## Protein abundance in whole cells of Myxococcus xanthus from exponential suspension cultures (1 to 481 of 4330)

Myxococcus xanthus is a soil deltaproteobacterium that moves over surfaces using type IV pili and gliding machinery and reverses its direction by switching cell polarity. These total-cell proteomes come from exponentially growing suspension cultures of several strains, pooled together. The study concerns DmxA, a diguanylate cyclase that makes the second messenger c-di-GMP at the division site so that both daughter cells end up with matching motility machinery.

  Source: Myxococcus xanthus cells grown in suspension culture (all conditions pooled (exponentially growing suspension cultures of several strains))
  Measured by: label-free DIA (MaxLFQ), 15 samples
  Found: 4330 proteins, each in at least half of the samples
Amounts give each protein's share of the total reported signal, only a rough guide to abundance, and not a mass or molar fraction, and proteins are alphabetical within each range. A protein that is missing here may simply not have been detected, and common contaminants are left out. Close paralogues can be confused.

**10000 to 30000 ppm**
  ahpC, Alkyl hydroperoxide reductase C
  groEL2, Chaperonin GroEL 2
  MXAN_6720, Putative lipoprotein
  ndk, Nucleoside diphosphate kinase
  tuf2/tuf1, Elongation factor Tu 2

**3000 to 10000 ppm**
  acnA, Aconitate hydratase
  ald, Alanine dehydrogenase
  atpA, ATP synthase subunit alpha
  atpD, ATP synthase subunit beta
  atpE, ATP synthase F0, C subunit
  frr, Ribosome-recycling factor
  fusA1, Elongation factor G 1
  gapA, Glyceraldehyde-3-phosphate dehydrogenase
  groEL1, Chaperonin GroEL 1
  groES, Co-chaperonin GroES
  icd, Isocitrate dehydrogenase
  lpdA, Dihydrolipoyl dehydrogenase
  mdh, Malate dehydrogenase
  MXAN_0452, Putative myo-inositol-1-phosphate synthase
  MXAN_1427, Putative glutathione S-transferase
  MXAN_1448, Transporter, MotA/TolQ/ExbB proton channel family
  MXAN_1450, TonB-dependent receptor
  MXAN_1451, Putative lipoprotein MlpA
  MXAN_1532, DNA topoisomerase domain protein
  MXAN_3345, Cold-shock protein, CspA family
  MXAN_3791, Acetyl-CoA acetyltransferase
  MXAN_4327, Glu/Leu/Phe/Val dehydrogenase family protein
  MXAN_4565, 2-oxoisovalerate dehydrogenase complex, E1 component, beta subunit
  MXAN_4860, Uncharacterized protein
  MXAN_4900, Putative lipoprotein
  MXAN_4966, Putative lipoprotein
  MXAN_5040, Aldehyde dehydrogenase family protein
  MXAN_7040, Putative outer membrane protein P1
  MXAN_7110, Peptidyl-prolyl cis-trans isomerase
  MXAN_7212, Uncharacterized protein
  MXAN_7333, Putative lipoprotein
  MXAN_7407, Outer membrane protein beta-barrel domain-containing protein
  pckG, Phosphoenolpyruvate carboxykinase
  pdhA, Pyruvate dehydrogenase E1 component subunit alpha
  pdhB, Pyruvate dehydrogenase complex, E1 component, pyruvate dehydrogenase, beta subunit
  rplC, Large ribosomal subunit protein uL3
  rplD, Large ribosomal subunit protein uL4
  rplE, 50S ribosomal protein L5
  rplJ, Large ribosomal subunit protein uL10
  rplK, Large ribosomal subunit protein uL11
  rplL, Large ribosomal subunit protein bL12
  rplN, Large ribosomal subunit protein uL14
  rplY, 50S ribosomal protein L25
  rpoA, DNA-directed RNA polymerase subunit alpha
  rpsA, Ribosomal protein S1
  rpsE, Small ribosomal subunit protein uS5
  rpsF, 30S ribosomal protein S6
  rpsH, Small ribosomal subunit protein uS8
  rpsJ, Small ribosomal subunit protein uS10
  rpsL, Small ribosomal subunit protein uS12
  rpsO, Small ribosomal subunit protein uS15
  sucC, Succinate--CoA ligase [ADP-forming] subunit beta
  sucD, Succinyl-CoA ligase

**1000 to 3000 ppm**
  atpF, ATP synthase subunit b
  atpG, ATP synthase gamma chain
  atpH, ATP synthase subunit delta
  bacO, Bactofilin BacO
  bacP, Bactofilin BacP
  bktB, Beta-ketothiolase
  crt, 3-hydroxybutyryl-CoA dehydratase
  cspD, Cold-shock protein CspD
  cysK, Cysteine synthase
  dnaK, Chaperone protein DnaK
  efp, Elongation factor P
  gcvH, Glycine cleavage system H protein
  gcvP, Glycine dehydrogenase (decarboxylating)
  gltA, Citrate synthase
  glyA, Serine hydroxymethyltransferase
  gst, Glutathione S-transferase
  hppD, 4-hydroxyphenylpyruvate dioxygenase
  hutU, Urocanate hydratase
  metK, S-adenosylmethionine synthase
  murE, UDP-N-acetylmuramoyl-L-alanyl-D-glutamate--2,6-diaminopimelate ligase
  MXAN_0094, Amidohydrolase family protein
  MXAN_0212, Aminotransferase, class I and II family protein
  MXAN_0303, Oxidoreductase, aldo/keto reductase family
  MXAN_0533, NAD dependent epimerase/dehydratase family
  MXAN_0572, Uncharacterized protein
  MXAN_0636, Extensin-like protein
  MXAN_0662, Lipoprotein
  MXAN_0810, Uncharacterized protein
  MXAN_0818, MotA/TolQ/ExbB proton channel family protein
  MXAN_1082, NADH dehydrogenase I, L subunit
  MXAN_1389, Putative alkaline phosphatase
  MXAN_1446, Biopolymer transport protein, ExbD/TolR family
  MXAN_1623, Peptidase, M16 (Pitrilysin) family
  MXAN_1624, Peptidase, M16 (Pitrilysin) family
  MXAN_2024, Glutaredoxin
  MXAN_2035, Cys/Met metabolism PLP-dependent enzyme
  MXAN_2454, Uncharacterized protein
  MXAN_2470, 5'-nucleotidase family protein
  MXAN_2634, DUF507 domain-containing protein
  MXAN_2650, Vegetative protein
  MXAN_2659, DUF1302 domain-containing protein
  MXAN_2718, DUF883 domain-containing protein
  MXAN_2720, YtxH domain-containing protein
  MXAN_2728, Putative NADH dehydrogenase I, G subunit
  MXAN_2906, Penicillin acylase family protein
  MXAN_2967, RND transporter, hydrophobe/amphiphile efflux-1 (HAE1) family
  MXAN_2968, Efflux transporter, RND family, MFP subunit
  MXAN_3106, Protein transporter, outer bacterial membrane secretin (Secretin) family
  MXAN_3129, Peptidase, S9A (Prolyl oligopeptidase) family
  MXAN_3205, Putative endoribonuclease L-PSP
  MXAN_3206, DSBA-like thioredoxin domain protein
  MXAN_3291, Conserved domain protein
  MXAN_3743, fructose-bisphosphate aldolase
  MXAN_3764, Peptidylprolyl cis-trans isomerase, cyclophilin-type
  MXAN_3774, Dipeptidyl-peptidase
  MXAN_3789, 3-oxoacid CoA-transferase family, subunit B
  MXAN_4056, Conserved domain protein
  MXAN_4217, Alpha keto acid dehydrogenase complex, E2 component, dihydrolipoamide acetyltransferase
  MXAN_4293, Uncharacterized protein
  MXAN_4295, Patatin-like phospholipase family protein
  MXAN_4564, 2-oxoisovalerate dehydrogenase complex, E1 component, alpha subunit
  MXAN_4809, Protein ImpD
  MXAN_4947, Chalcone isomerase domain-containing protein
  MXAN_5136, 3-hydroxyacyl-CoA dehydrogenase
  MXAN_5828, SpoVR-like protein
  MXAN_5877, YceI-like family protein
  MXAN_6038, Peptidase, S9B (Dipeptidyl peptidase IV) subfamily
  MXAN_6079, Putative molybdopterin oxidoreductase, iron-sulfur binding subunit
  MXAN_6082, Cytochrome c family protein
  MXAN_6090, DUF481 domain-containing protein
  MXAN_6196, DUF2911 domain-containing protein
  MXAN_6337, Putative isocitrate dehydrogenase, NAD-dependent
  MXAN_6483, MotA/TolQ/ExbB proton channel family protein
  MXAN_6487, Outer membrane efflux protein domain protein
  MXAN_6574, Putative lipoprotein
  MXAN_6660, Lipoprotein
  MXAN_6755, 4-vinyl reductase 4VR domain-containing protein
  MXAN_6862, MotA/TolQ/ExbB proton channel family protein
  MXAN_6884, Lipoprotein
  MXAN_7039, Putative lipoprotein
  MXAN_7199, Putative lipoprotein
  MXAN_7352, TIGR02265 family protein
  MXAN_7475, Cell shape determination protein CcmA
  nuoC, NADH-quinone oxidoreductase subunit C
  nuoI, NADH-quinone oxidoreductase subunit I
  pdhC, Acetyltransferase component of pyruvate dehydrogenase complex
  pepA, Probable cytosol aminopeptidase
  pilA, Type IV major pilin protein PilA
  pnp, Polyribonucleotide nucleotidyltransferase
  pruA, 1-pyrroline-5-carboxylate dehydrogenase
  rplA, Large ribosomal subunit protein uL1
  rplB, Large ribosomal subunit protein uL2
  rplF, Large ribosomal subunit protein uL6
  rplI, Large ribosomal subunit protein bL9
  rplM, 50S ribosomal protein L13
  rplO, Large ribosomal subunit protein uL15
  rplP, Large ribosomal subunit protein uL16
  rplQ, Large ribosomal subunit protein bL17
  rplR, Large ribosomal subunit protein uL18
  rplS, Large ribosomal subunit protein bL19
  rplT, Large ribosomal subunit protein bL20
  rplU, Large ribosomal subunit protein bL21
  rplV, Large ribosomal subunit protein uL22
  rplW, Large ribosomal subunit protein uL23
  rplX, Large ribosomal subunit protein uL24
  rpmA, Large ribosomal subunit protein bL27
  rpmC, Large ribosomal subunit protein uL29
  rpoB, DNA-directed RNA polymerase subunit beta
  rpoC, DNA-directed RNA polymerase subunit beta'
  rpsB, Small ribosomal subunit protein uS2
  rpsC, Small ribosomal subunit protein uS3
  rpsD1, Small ribosomal subunit protein uS4A
  rpsG, Small ribosomal subunit protein uS7
  rpsI, 30S ribosomal protein S9
  rpsK, Small ribosomal subunit protein uS11
  rpsM, Small ribosomal subunit protein uS13
  rpsP, Small ribosomal subunit protein bS16
  rpsQ, Small ribosomal subunit protein uS17
  rpsS, Small ribosomal subunit protein uS19
  rpsU, Small ribosomal subunit protein bS21
  sodB, Superoxide dismutase
  sucA, 2-oxoglutarate dehydrogenase, E1 component
  sucB, Dihydrolipoyllysine-residue succinyltransferase component of 2-oxoglutarate dehydrogenase complex
  tal, Probable transaldolase
  trx, Thioredoxin
  tsf, Elongation factor Ts
  vegA, Vegetative protein

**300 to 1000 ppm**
  accB, Acetyl-CoA carboxylase, biotin carboxyl carrier protein
  acdA, Acyl-CoA dehydrogenase
  acpP, Acyl carrier protein
  acsA, Acetyl-coenzyme A synthetase
  adk, Adenylate kinase
  aglS, Adventurous gliding motility protein AglS
  ahcY, Adenosylhomocysteinase
  ahpD, Alkyl hydroperoxide reductase AhpD
  aroF, Phospho-2-dehydro-3-deoxyheptonate aldolase
  asd, Aspartate-semialdehyde dehydrogenase
  asnS, Asparagine--tRNA ligase
  aspS, Aspartyl-tRNA synthetase
  atpB, ATP synthase subunit a
  atpC, ATP synthase epsilon chain
  bacN, Bactofilin BacN
  carA, Carbamoyl-phosphate synthase small chain
  carB, Carbamoyl phosphate synthase large chain
  cglB, Adventurous gliding motility protein CglB
  clpP1, ATP-dependent Clp protease proteolytic subunit 1
  coxB, Cytochrome c oxidase, subunit II
  cspA, Cold-shock protein CspA
  cspB, Cold-shock protein CspB
  cspC, Cold-shock protein CspC
  cspE, Cold-shock protein CspE
  dapA, 4-hydroxy-tetrahydrodipicolinate synthase
  difD, Fibril biogenesis regulator DifD
  dnaN, DNA polymerase III subunit beta
  dofB, DofB protein
  encA, Type 1 encapsulin shell protein EncA
  eno, Enolase
  fabD, Malonyl CoA-acyl carrier protein transacylase
  fabG, 3-oxoacyl-(Acyl-carrier-protein) reductase
  fghA, S-formylglutathione hydrolase
  fibA, Matrix-associated zinc metalloprotease FibA
  frzCD, Frizzy aggregation protein FrzCD
  fumB, Fumarate hydratase, class I
  galE, UDP-glucose 4-epimerase
  galU, UTP--glucose-1-phosphate uridylyltransferase
  gcvT, Aminomethyltransferase
  glnA, Glutamine synthetase
  glpX, Fructose-1,6-bisphosphatase
  gmd, GDP-mannose 4,6-dehydratase
  gnd, 6-phosphogluconate dehydrogenase, decarboxylating
  gspD, General secretion pathway protein D
  guaA, GMP synthase [glutamine-hydrolyzing]
  guaB, Inosine-5'-monophosphate dehydrogenase
  gyrB, DNA gyrase subunit B
  hemB, Delta-aminolevulinic acid dehydratase
  hemL, Glutamate-1-semialdehyde 2,1-aminomutase
  hmgA, Homogentisate 1,2-dioxygenase
  hppA, Putative K(+)-stimulated pyrophosphate-energized sodium pump
  htpG, Chaperone protein HtpG
  hutH, Histidine ammonia-lyase
  ilvE, Branched-chain amino acid aminotransferase
  infA, Translation initiation factor IF-1
  infB, Translation initiation factor IF-2
  kamD, D-lysine 5,6-aminomutase, alpha subunit
  kdsA, 2-dehydro-3-deoxyphosphooctonate aldolase
  lon, Lon protease
  mac1, ABC transporter, ATP-binding protein
  maiA, Maleylacetoacetate isomerase
  metG, Methionine--tRNA ligase
  mglA, Mutual gliding-motility protein MglA
  mmgB, 3-hydroxybutyryl-CoA dehydrogenase
  mreB, Rod shape-determining protein MreB
  MXAN_0089, Glutathione S-transferase domain protein
  MXAN_0182, AsmA family protein
  MXAN_0211, Oxidoreductase, short chain dehydrogenase/reductase family
  MXAN_0228, DNA-binding protein
  MXAN_0235, Putative lipoprotein
  MXAN_0255, Peptidase homolog, M20 family
  MXAN_0256, Aminotransferase, class V
  MXAN_0457, Putative sigma 54 modulation protein
  MXAN_0462, Response regulator
  MXAN_0468, Chaperone SurA
  MXAN_0522, Putative lipoprotein
  MXAN_0543, Peptidase, M20 (Glutamate carboxypeptidase) family
  MXAN_0548, Glutathione S-transferase domain protein
  MXAN_0575, Putative arsenate reductase
  MXAN_0659, Putative lipoprotein
  MXAN_0791, Peptidase, M16 (Pitrilysin) family
  MXAN_0855, Putative chemotaxis protein MotB
  MXAN_0864, Glutathione S-transferase domain protein
  MXAN_0874, Glutathione S-transferase domain protein
  MXAN_0915, Oxidoreductase, short chain dehydrogenase/reductase family
  MXAN_0924, Outer membrane protein beta-barrel domain-containing protein
  MXAN_0962, Putative lipoprotein
  MXAN_1048, UDP-glucose 6-dehydrogenase
  MXAN_1074, Glu/Leu/Phe/Val dehydrogenase family protein
  MXAN_1081, NADH dehydrogenase I, M subunit
  MXAN_1085, NADH dehydrogenase I, F subunit
  MXAN_1086, NADH dehydrogenase I, E subunit
  MXAN_1093, DNA-binding response regulator
  MXAN_1110, Biotin/lipoic acid binding domain protein
  MXAN_1141, Peptidase, M16 (Pitrilysin) family
  MXAN_1176, Peptidyl-prolyl cis-trans isomerase
  MXAN_1394, UPF0173 metal-dependent hydrolase MXAN_1394
  MXAN_1447, Biopolymer transport protein, ExbD/TolR family
  MXAN_1449, Putative TonB protein
  MXAN_1453, Uncharacterized protein
  MXAN_1539, Putative lipoprotein
  MXAN_1562, Dps family protein
  MXAN_1966, CoA binding domain protein
  MXAN_2023, BolA/YrbA family protein
  MXAN_2041, Putative cystathionine beta-synthase
  MXAN_2188, Putative lipoprotein
  MXAN_2208, DUF2147 domain-containing protein
  MXAN_2261, B12 binding domain/ArgK/methylmalonyl-CoA mutase family protein
  MXAN_2276, Lipoprotein
  MXAN_2281, Phosphate transport regulator
  MXAN_2370, GAF domain protein
  MXAN_2462, Uncharacterized protein
  MXAN_2466, Outer membrane protein beta-barrel domain-containing protein
  MXAN_2498, Dipeptidyl-peptidase
  MXAN_2526, Uncharacterized protein
  MXAN_2536, Putative long-chain-fatty-acid--CoA ligase
  MXAN_2541, Tetratricopeptide repeat protein
  MXAN_2562, Outer membrane protein beta-barrel domain-containing protein
  MXAN_2589, HesB/YadR/YfhF family protein
  MXAN_2590, Thioesterase domain protein
  MXAN_2595, Uncharacterized protein
  MXAN_2644, Peptidylprolyl isomerase
  MXAN_2710, Putative lipoprotein
  MXAN_2719, Uncharacterized protein
  MXAN_2736, Amphi-Trp domain-containing protein
  MXAN_2740, OsmC/Ohr family protein
  MXAN_2808, OB-fold nucleic acid binding domain protein
  MXAN_2925, Ribonucleoside-diphosphate reductase, adenosylcobalamin-dependent
  MXAN_2962, Response regulator
  MXAN_2963, SCP-2 sterol transfer family protein
  MXAN_3051, Ferrodoxin, 4Fe-4S
  MXAN_3118, MbtH-like domain protein
  MXAN_3160, Peptidase, M13 (Neprilysin) family
  MXAN_3200, Putative RNA polymerase-binding protein DksA
  MXAN_3350, Uncharacterized protein
  MXAN_3386, Putative aspartate aminotransferase
  MXAN_3453, Methyl-accepting chemotaxis protein (MCP) signaling domain
  MXAN_3488, Putative antibiotic biosynthesis protein
  MXAN_3517, Uncharacterized protein
  MXAN_3533, FAD-binding monooxygenase, PheA/TfdB family
  MXAN_3553, Porin
  MXAN_3559, Ribosomal protein S1 family protein
  MXAN_3564, Peptidase, M36 (Fungalysin) family
  MXAN_3581, Peptidyl-dipeptidase A
  MXAN_3639, Iron-chelator utilization protein
  MXAN_3720, Kinase, pfkB family
  MXAN_3745, Organic solvent ABC transporter
  MXAN_3748, Aminotransferase, class II
  MXAN_3759, Carboxyl transferase domain protein
  MXAN_3767, Uncharacterized protein
  MXAN_3776, Uncharacterized protein
  MXAN_3790, 3-oxoacid CoA-transferase family, subunit A
  MXAN_3797, Acyl-CoA dehydrogenase
  MXAN_3830, Alginate export domain-containing protein
  MXAN_3934, PfaD family protein
  MXAN_3962, Pyridine nucleotide-disulphide oxidoreductase
  MXAN_3963, Sarcosine oxidase, beta subunit family protein
  MXAN_4137, Polyhydroxyalkanoic acid system protein
  MXAN_4157, Uncharacterized protein
  MXAN_4180, Uncharacterized protein
  MXAN_4184, Lipoprotein
  MXAN_4211, Uncharacterized protein
  MXAN_4289, Uncharacterized protein
  MXAN_4290, Putative thioesterase
  MXAN_4291, Carrier domain-containing protein
  MXAN_4294, Arsenical pump-driving ATPase
  MXAN_4361, TIGR04563 family protein
  MXAN_4373, Serine/threonine protein kinase
  MXAN_4391, L-erythro-3,5-diaminohexanoate dehydrogenase N-terminal domain-containing protein
  MXAN_4454, Putative cyclase/dehydrase
  MXAN_4461, Response regulator
  MXAN_4652, Putative Flp pilus assembly protein CpaB
  MXAN_4673, MaoC domain protein
  MXAN_4674, Uncharacterized protein
  MXAN_4699, Putative L-lysine 2,3-aminomutase
  MXAN_4727, Outer membrane protein, OmpH family
  MXAN_4807, Type VI secretion system-associated protein
  MXAN_4808, Type VI secretion protein
  MXAN_4864, DEAD/DEAH box helicase
  MXAN_4867, FHA domain/TonB domain protein
  MXAN_4896, Glutaredoxin, GrxC family
  MXAN_5024, Conserved domain protein
  MXAN_5025, Imelysin-like domain-containing protein
  MXAN_5028, Putative membrane protein
  MXAN_5088, Uncharacterized protein
  MXAN_5135, Acetyl-CoA acetyltransferase family protein
  MXAN_5152, OmpA family protein
  MXAN_5297, Putative lipoprotein
  MXAN_5306, Acetyltransferase, GNAT family
  MXAN_5319, Tetratricopeptide repeat protein
  MXAN_5338, Putative phosphohistidine phosphatase SixA
  MXAN_5453, MYXO-CTERM domain-containing protein
  MXAN_5582, Antifreeze protein
  MXAN_5592, DNA-binding response regulator
  MXAN_5684, Putative lipoprotein
  MXAN_5685, Uncharacterized protein
  MXAN_5686, Outer membrane protein beta-barrel domain-containing protein
  MXAN_5707, PilZ domain-containing protein
  MXAN_5717, Putative phosphoglucomutase/phosphomannomutase
  MXAN_5743, PEGA domain-containing protein
  MXAN_5806, Putative glutamate-cysteine ligase
  MXAN_5816, Uncharacterized protein
  MXAN_5838, Oxidoreductase, short chain dehydrogenase/reductase family
  MXAN_5863, Putative glutamine amidotransferase domain-containing protein
  MXAN_5881, Uncharacterized protein
  MXAN_5913, Pentapeptide repeat protein
  MXAN_5933, Peptidase, M48 (Ste24 endopeptidase) family
  MXAN_5952, Putative acetyltransferase
  MXAN_6000, Iron compound ABC transporter, periplasmic iron compound-binding protein
  MXAN_6034, Enoyl-[acyl-carrier-protein] reductase
  MXAN_6080, Oxidoredutase membrane subunit, NrfD family
  MXAN_6081, Iron ABC transporter
  MXAN_6083, Putative membrane protein
  MXAN_6084, Uncharacterized protein
  MXAN_6185, Lipoprotein
  MXAN_6225, Putative lipoprotein
  MXAN_6248, Cyclic nucleotide-binding domain protein
  MXAN_6349, Putative fumarylacetoacetate hydrolase
  MXAN_6367, Putative lipoprotein
  MXAN_6484, Transport energizing protein, ExbD/TolR family
  MXAN_6501, Mannose-1-phosphate guanylyltransferase
  MXAN_6518, Toluene tolerance protein
  MXAN_6521, Putative lipoprotein
  MXAN_6564, Nucleotide-binding protein MXAN_6564
  MXAN_6601, Peptidase, S9C (Acylaminoacyl-peptidase) subfamily
  MXAN_6622, Putative lipoprotein
  MXAN_6665, Putative branched chain amino acid ABC transporter, periplasmic amino acid-binding protein
  MXAN_6704, Acetyltransferase, GNAT family
  MXAN_6849, Peptidyl-prolyl cis-trans isomerase
  MXAN_6861, Biopolymer transport protein, ExbD/TolR family
  MXAN_6976, Transporter
  MXAN_6978, Putative lipoprotein
  MXAN_7037, Putative chemotaxis MotB protein
  MXAN_7089, Putative lipoprotein
  MXAN_7090, Glutathione peroxidase
  MXAN_7094, S-(hydroxymethyl)glutathione dehydrogenase
  MXAN_7157, Enoyl-CoA hydratase/isomerase family protein
  MXAN_7158, Peptidase, M1 (Aminopeptidase N) family
  MXAN_7203, Putative 28 kDa outer membrane protein
  MXAN_7310, Oxidoreductase, short chain dehydrogenase/reductase family
  MXAN_7322, Transcriptional regulator, LysR family
  MXAN_7323, Oxidoreductase, zinc-binding dehydrogenase family
  MXAN_7332, Putative lipoprotein
  MXAN_7340, Outer membrane protein beta-barrel domain-containing protein
  MXAN_7353, Putative beta-ketoacyl-acyl carrier protein synthase
  MXAN_7355, Vegetative protein
  MXAN_7436, Outer membrane efflux protein
  MXAN_7437, Heavy metal efflux pump, CzcA family
  MXAN_7438, Putative cobalt-zinc-cadmium resistance protein
  MXAN_7460, Uncharacterized protein
  nuoB, NADH-quinone oxidoreductase subunit B
  nuoD, NADH-quinone oxidoreductase subunit D
  nuoH, NADH-quinone oxidoreductase subunit H
  nuoN, NADH-quinone oxidoreductase subunit N
  nusA, Transcription termination/antitermination protein NusA
  nusG, Transcription termination/antitermination protein NusG
  pccA, Propionyl-CoA carboxylase, alpha subunit
  pccB, Propionyl-CoA carboxylase, beta subunit
  pep, Prolyl endopeptidase Pep
  pgk, Phosphoglycerate kinase
  pilM, Type IV pilus biogenesis protein PilM
  pilQ, Type IV pilus secretin PilQ
  pilT, Twitching motility protein PilT
  ppa, Inorganic pyrophosphatase
  proS, Proline--tRNA ligase
  prs, Ribose-phosphate pyrophosphokinase
  purA, Adenylosuccinate synthetase
  pyk, Pyruvate kinase
  ribBA, 3,4-dihydroxy-2-butanone 4-phosphate synthase/GTP cyclohydrolase II
  ribH, 6,7-dimethyl-8-ribityllumazine synthase
  rph, Ribonuclease PH
  rpmB, 50S ribosomal protein L28
  rpmD, Large ribosomal subunit protein uL30
  rpmE, Large ribosomal subunit protein bL31
  rpmG1, Large ribosomal subunit protein bL33A
  rpmH, Large ribosomal subunit protein bL34
  rpoZ, DNA-directed RNA polymerase subunit omega
  rpsR, Small ribosomal subunit protein bS18
  sdhA, Succinate dehydrogenase, flavoprotein subunit
  sdhB, Succinate dehydrogenase, iron-sulfur protein
  sdhC, Succinate dehydrogenase cytochrome b558 subunit
  secA, Protein translocase subunit SecA
  secD, Protein translocase subunit SecD
  secF, Protein-export membrane protein SecF
  secY, Protein translocase subunit SecY
  sodC, Superoxide dismutase
  speA, Biosynthetic arginine decarboxylase
  ssb, Single-stranded DNA-binding protein
  thiC, Phosphomethylpyrimidine synthase
  thiG, Thiazole synthase
  tig, Trigger factor
  tkt, Transketolase
  tolB, Tol-Pal system protein TolB
  tpiA, Triosephosphate isomerase
  trxB, Thioredoxin reductase
  yajC, Preprotein translocase, YajC subunit

The most abundant proteins are the chaperonins GroEL2 and GroES, elongation factor Tu, many ribosomal proteins, and central metabolic enzymes such as isocitrate dehydrogenase, aconitase, malate dehydrogenase, succinyl-CoA ligase and pyruvate dehydrogenase. Several putative lipoproteins and outer membrane proteins also rank highly, among them a TonB-dependent receptor (MXAN_1450) together with the neighbouring lipoprotein MlpA and an ExbB-family channel protein, which reflects the cell envelope of this Gram-negative bacterium. Values are each protein's share of the total measured protein intensity, not absolute amounts. Because the cultures include several strains, the list describes a general exponential-phase proteome rather than any single genotype.